# Large ribosomal subunit protein P2B (RPP2B), Zea mays

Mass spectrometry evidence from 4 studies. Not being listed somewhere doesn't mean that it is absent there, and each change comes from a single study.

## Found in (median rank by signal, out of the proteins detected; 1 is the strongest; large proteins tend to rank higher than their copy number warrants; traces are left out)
- leaf (Zea mays with Bipolaris maydis); #71 of 680 (1 study)
- root; #660 of 5200 (1 study)
- leaf; #840 of 1400 (2 studies, 660 to 1000)

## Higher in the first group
- PEG osmotic stress vs control in tolerant line [leaves of popcorn maize seedlings of the osmotic-tolerant inbred line 1824-2]: 5.3-fold (n=3)

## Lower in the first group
- low nitrogen (10% N) vs high nitrogen (100% N) [leaves of popcorn inbred line P2 (high nitrogen use efficiency) at V6 stage]: 3-fold (n=3)